Cnnm3 (Metal transporter CNNM3), Mus musculus [Q32NY4]

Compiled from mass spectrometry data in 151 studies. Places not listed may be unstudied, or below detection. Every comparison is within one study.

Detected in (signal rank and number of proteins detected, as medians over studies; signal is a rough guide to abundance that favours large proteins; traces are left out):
  nucleus accumbens [#1100 of 5400 (1 study)]
  ML-1 cells [#2400 of 7000 (1 study)]
  dorsal root ganglion [#2800 of 7900 (3 studies, 2100 to 3200)]
  heart left ventricle [#2100 of 4200 (1 study)]
  nucleus pulposus [#2100 of 4300 (1 study)]
  right ventricle [#2400 of 5100 (1 study)]
  B16 cells [#2600 of 5600 (1 study)]
  left atrium [#2600 of 5500 (1 study)]
  thalamus [#3400 of 8800 (1 study)]
  sciatic nerve [#3000 of 7000 (3 studies, 3000 to 4800)]
  immortalized bone marrow-derived macrophages [#2600 of 4900 (1 study)]
  podocytes [#3200 of 7400 (1 study)]
  embryonic cerebral cortex [#3000 of 6200 (2 studies, 2300 to 3600)]
  frontal cortex [#2900 of 5400 (2 studies, 2300 to 3400)]
  left ventricle [#2800 of 4900 (1 study)]
  embryonic stem cells [#3400 of 7200 (3 studies, 2700 to 4800)]
  thoracic aorta [#3600 of 7900 (1 study)]
  right atrium [#3000 of 5500 (1 study)]
  prefrontal cortex [#3200 of 6200 (1 study)]
  cerebral cortex [#3600 of 7600 (2 studies, 2800 to 4300)]
  cortical astrocytes [#3300 of 6500 (1 study)]
  glomeruli [#4100 of 9700 (1 study)]
  spinal cord macrophages [#3800 of 8400 (1 study)]
  NSC-34 cells [#3300 of 6300 (1 study)]
  forebrain [#3700 of 7600 (1 study)]
  activated CD4+ T cells [#2900 of 4800 (1 study)]
  T-cell blasts [#2700 of 4100 (1 study)]
  posterior presomitic mesoderm [#3600 of 7400 (1 study)]
  fibroblasts [#3800 of 7900 (1 study)]
  somites [#3700 of 7500 (1 study)]
  bone marrow-derived macrophages [#3500 of 6400 (4 studies, 3000 to 4400)]
  Neuro-2a cells [#3800 of 7200 (2 studies, 3200 to 4300)]
  kidney glomerulus [#4100 of 8800 (1 study)]
  Th17 cells [#3400 of 6000 (1 study)]
  RAW264.7 cells [#3000 of 4500 (2 studies, 1800 to 4100)]
  lung [#3800 of 7400 (8 studies, middle half 3400 to 4300)]
  CD8+ T cells [#3600 of 6500 (1 study)]
  J774A.1 cells [#3500 of 5900 (1 study)]
  cerebellum [#3700 of 6700 (4 studies, 2900 to 4900)]
  anterior presomitic mesoderm [#3900 of 7500 (1 study)]
  hippocampus [#3800 of 6800 (7 studies, 2500 to 4500)]
  striatum [#4100 of 7800 (3 studies, 3300 to 4300)]
  MIN6 cells [#4200 of 8300 (1 study)]
  embryo head [#4000 of 7400 (1 study)]
  small intestine [#3900 of 6900 (1 study)]
  B cells [#4000 of 7500 (1 study)]
  bone marrow [#4100 of 7600 (2 studies, 3800 to 4400)]
  brain [#4000 of 7100 (14 studies, middle half 3700 to 4300)]
  glomerulus [#4000 of 7400 (2 studies, 4000 to 4100)]
  retina [#4100 of 7500 (2 studies, 3300 to 4900)]
  cortex [#3900 of 6700 (1 study)]
  mIMCD3 cells [#3500 of 5500 (1 study)]
  kidney [#4100 of 7500 (4 studies, 3000 to 4500)]
  IMG microglial cells [#4200 of 7700 (2 studies, 4100 to 4300)]
  large intestine [#4100 of 7300 (1 study)]
  pancreas [#4300 of 7900 (1 study)]
  bone marrow inflammatory monocytes [#4000 of 6700 (1 study)]
  preosteoclasts [#3700 of 5600 (1 study)]
  B16-F10 cells [#4200 of 7400 (1 study)]
  gonadal white adipocytes [#4300 of 7600 (1 study)]
  cortical neurons [#4500 of 8600 (1 study)]
  spinal cord stem cell cultures [#4300 of 7700 (1 study)]
  lung tumor [#3700 of 5500 (1 study)]
  hypothalamus [#4200 of 7100 (3 studies, 2800 to 4400)]
  MutuDC cells [#4000 of 6400 (1 study)]
  mini-oocytes [#3900 of 6000 (1 study)]
  pancreatic cancer organoids [#3600 of 5100 (1 study)]
  subcutaneous adipose tissue [#4600 of 8700 (1 study)]
  N9 microglia [#4000 of 6300 (1 study)]
  diaphragm [#3900 of 6100 (1 study)]
  brain endothelial cells [#4300 of 7200 (1 study)]
  epididymal white adipose tissue [#4200 of 6700 (2 studies, 3300 to 5000)]
  visceral adipose tissue [#4800 of 8700 (1 study)]
  hepatoma cells [#4800 of 8600 (1 study)]
  cultured microglia [#4300 of 7000 (1 study)]
  blood progenitor cells [#4800 of 8300 (1 study)]
  lymph node T cells [#4400 of 7000 (1 study)]
  peritoneal macrophages [#4400 of 6800 (1 study)]
  ovary [#4700 of 7900 (1 study)]
  microglia [#4900 of 8500 (2 studies, 3900 to 5900)]
  testis [#5200 of 9600 (2 studies, 5100 to 5300)]
  liver sinusoidal endothelial cells [#4300 of 6500 (1 study)]
  hepatocytes [#4800 of 7700 (2 studies, 4600 to 4900)]
  CD4+ T cells [#4700 of 7500 (2 studies, 4600 to 4900)]
  Th2 cells [#4600 of 7200 (2 studies, 4300 to 5000)]
  spermatogonia [#4700 of 7300 (1 study)]
  brown adipose tissue [#4900 of 7900 (1 study)]
  kidney tubules [#4500 of 6600 (1 study)]
  liver [#5200 of 8900 (3 studies, 4600 to 5400)]
  hippocampal neurons [#4800 of 7300 (2 studies, 4500 to 5000)]
  mast cells [#4500 of 6600 (1 study)]
  primary neurons [#5500 of 9200 (1 study)]
  Hepa 1-6 cells [#5100 of 7800 (1 study)]
  colon epithelial cells [#5300 of 7700 (1 study)]
  embryonic fibroblasts [#5700 of 8200 (3 studies, 3700 to 5900)]

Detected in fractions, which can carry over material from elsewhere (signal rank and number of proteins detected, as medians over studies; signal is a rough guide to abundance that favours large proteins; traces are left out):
  M1 myeloid leukemia cells, cell surface [#130 of 800 (1 study)]
  embryonic stem cells, cell surface [#300 of 1000 (1 study)]
  B16-F1R2 cells, extracellular vesicles [#400 of 1500 (1 study)]
  cerebral cortex, synaptoneurosomes [#2100 of 8600 (1 study)]

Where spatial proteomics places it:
  plasma membrane [cortical neurons, liver]

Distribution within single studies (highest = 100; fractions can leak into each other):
  dorsal root ganglion 100, sciatic nerve 56, paw skin 37, dorsal spinal cord 25
  fractions of neural stem cells: whole 100, nucleus 94, cytosol 47
  fractions of 4T1 cells: small extracellular vesicles 100, large extracellular vesicles 63, motile vesicles 45, blebbisomes 45, down to 2800 g pellet 42

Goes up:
  LPS and IL-4 (24 h) vs naive, in CD19+ B cells sorted from lymph nodes of adult C57BL/6 mice: 3-fold (n=3)
  anti-CD40 (40 h) vs naive, in B cells purified from lymph nodes of adult C57BL/6 mice: 2.9-fold (n=3)
  anti-CD40 + IL-4 (40 h) vs naive, in B cells purified from lymph nodes of adult C57BL/6 mice: 4.7-fold (n=3)
  anti-IgM (40 h) vs naive, in B cells purified from lymph nodes of adult C57BL/6 mice: 7.6-fold (n=3)
  anti-IgM + anti-CD40 (40 h) vs naive, in B cells purified from lymph nodes of adult C57BL/6 mice: 4.9-fold (n=3); this study has 2 more such comparisons
  interferon gamma vs untreated, in cultured Kras-driven mouse cancer cells (PMXS vector control line): 1.5-fold (n=3)
  CD3/CD28 stimulation for 48 h vs not stimulated, Foxk1 knockout, in CD8+ T cells from wild-type mice: 1.7-fold (n=4)
  72 h vs 0 h, in mouse embryonic stem cell-derived gastruloids: quantified only in 72 h (n=3)
  96 h vs 0 h, in mouse embryonic stem cell-derived gastruloids: quantified only in 96 h (n=3)
  120 h vs 0 h, in mouse embryonic stem cell-derived gastruloids: quantified only in 120 h (n=3)
  Foxn1 overexpression vs GFP control, both in normoxia, in cultured mouse keratinocytes co-cultured with dermal fibroblasts: 2.4-fold
  C26 tumour-bearing cachexia vs PBS control, both vehicle-treated, in liver of adult male CD2F1 mice: 1.7-fold (n=4)
  osmotic stress (sucrose 450 mosm/L, 24 h) vs control medium, both mock transfected, in mouse embryonic fibroblast (MEF) cells: 1.7-fold (n=5)
  osmotic stress (sucrose 450 mosm/L, 24 h) vs control medium, both Bpgm knockdown, in mouse embryonic fibroblast (MEF) cells: 1.6-fold (n=5)
  4F mini-oocytes (day 21) vs in vivo fully grown oocytes, in oocyte-like cells (mini-oocytes) induced in culture from mouse embryonic stem cells vs fully grown oocytes collected from ovaries of mice: 2.1-fold (n=3)
  8F mini-oocytes (day 21) vs in vivo fully grown oocytes, in oocyte-like cells (mini-oocytes) induced in culture from mouse embryonic stem cells vs fully grown oocytes collected from ovaries of mice: 2-fold (n=3)
  postnatal day 5 vs day 2, in oocytes isolated from mouse ovaries: 2.1-fold (n=6)

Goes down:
  Myc knockout vs control, in splenic follicular B cells from mice, sorted and activated in culture with anti-IgM and IL-4 for 24 h: 2.4-fold (n=3)
  TLR9 ligand added vs none, in wild-type B cells stimulated with anti-IgM and anti-CD40, in splenic CD23+ B cells from mice, purified and stimulated in vitro: 1.7-fold (n=4)
  TLR9 ligand added vs none, in Rock1 knockout B cells stimulated with anti-IgM and anti-CD40, in splenic CD23+ B cells from mice, purified and stimulated in vitro: 1.9-fold (n=4)
  24 h starvation vs untreated, in cultured Kras-driven mouse cancer cells (PMXS vector control line): 1.5-fold (n=3)
  C. rodentium-attached vs non-attached cells, wild-type infection at 6 dpi, in EpCAM+ colonic epithelial cells sorted from distal colon of C57BL/6 mice: 1.4-fold (n=3)
  LPS (24 h) vs untreated, in wild type cells, in immortalized adult-derived mouse microglial (IMG) cells: 1.9-fold (n=3)
  LPS (24 h) vs untreated, in Kdm5b knockout cells, in immortalized adult-derived mouse microglial (IMG) cells: 1.7-fold (n=3)
  CpG vs mock, in MutuDC dendritic cell line from mouse: 1.6-fold (n=3)

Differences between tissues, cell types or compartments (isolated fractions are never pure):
  MoVes vs small EVs, in extracellular vesicles from mouse 4T1 breast cancer cells: 1.9-fold lower (n=3)
  MoVes vs large EVs, in extracellular vesicles from mouse 4T1 breast cancer cells: 1.5-fold lower (n=3)
  dorsal spinal cord vs dorsal root ganglia, in Mus musculus: 3.9-fold lower (n=6)
  lung vs liver, ZT7, in Mus musculus nuclear extract: 2-fold higher (n=3)
  nucleus vs cytosol, in mouse neural stem cells: 1.9-fold higher (n=4)